## Ankyrin repeat domain-containing protein 13D (Ankrd13d) in Mus musculus [Q6PD24]

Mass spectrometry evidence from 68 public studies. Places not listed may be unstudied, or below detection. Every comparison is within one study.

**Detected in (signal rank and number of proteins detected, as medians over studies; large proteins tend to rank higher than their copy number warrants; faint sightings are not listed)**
• midbrain [#800 of 5100 (1 study)]
• primary neurons [#1700 of 9200 (1 study)]
• cortical neurons [#2700 of 6900 (3 studies, 2700 to 5000)]
• frontal cortex [#2400 of 5400 (2 studies, 540 to 4300)]
• hippocampal neurons [#3000 of 7300 (2 studies, 2600 to 3300)]
• hypothalamus [#3000 of 6200 (4 studies, 1800 to 4200)]
• prefrontal cortex [#2900 of 5600 (2 studies, 2800 to 3000)]
• cerebral cortex [#3400 of 7000 (5 studies, 2500 to 3700)]
• nucleus accumbens [#3000 of 5400 (1 study)]
• cerebellum [#3300 of 6500 (2 studies, 3100 to 3600)]
• hippocampus [#3500 of 6700 (10 studies, middle half 3000 to 4000)]
• brain [#3600 of 6600 (21 studies, middle half 3100 to 4000)]
• dorsal root ganglion [#4200 of 8800 (2 studies, 3500 to 4900)]
• thalamus [#4200 of 8800 (1 study)]
• dentate gyrus [#3100 of 4700 (1 study)]
• cortex [#3800 of 6700 (1 study)]
• cancer-associated fibroblasts [#3700 of 5500 (1 study)]
• striatum [#4100 of 6500 (5 studies, 920 to 5300)]
• mini-oocytes [#4000 of 6000 (1 study)]
• sciatic nerve [#4400 of 6800 (2 studies, 3900 to 4800)]
• pancreatic cancer cells [#4500 of 7100 (1 study)]
• podocytes [#4700 of 7400 (1 study)]
• NIH-3T3 cells [#4600 of 6800 (1 study)]
• kidney [#6000 of 11000 (1 study)]
• retina [#5000 of 7300 (1 study)]
• liver [#6200 of 11000 (1 study)]
• embryonic fibroblasts [#6200 of 9000 (1 study)]

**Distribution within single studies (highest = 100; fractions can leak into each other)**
• brain 100, kidney 43, liver 41

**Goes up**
• 4F mini-oocytes (day 21) vs in vivo fully grown oocytes — oocyte-like cells (mini-oocytes) induced in culture from mouse embryonic stem cells vs fully grown oocytes collected from ovaries of mice — 1.9-fold (n=3)

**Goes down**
• spared nerve injury vs sham surgery, 14 days after — sciatic nerve of 4-week-old male mice — 2-fold (n=6)

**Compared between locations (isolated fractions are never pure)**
• dorsal spinal cord vs dorsal root ganglia — Mus musculus — 1.5-fold lower (n=6)
• kidney vs brain — Mus musculus — 2.3-fold lower (n=2)
• liver vs brain — Mus musculus — 2.5-fold lower (n=2)

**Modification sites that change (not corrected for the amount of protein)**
• S552 phosphorylation (Q6PD24): pilocarpine-induced status epilepticus vs mock treatment, both 24 h after, diazepam given to both — hippocampus of adult male C57BL/6N mice — 1.3-fold lower (n=4)
• S552+T556+S559 phosphorylation (Q6PD24): TrkC D240A;D242A knock-in vs wild type — cortex of 4-6 week-old mice — 1.3-fold higher (n=4)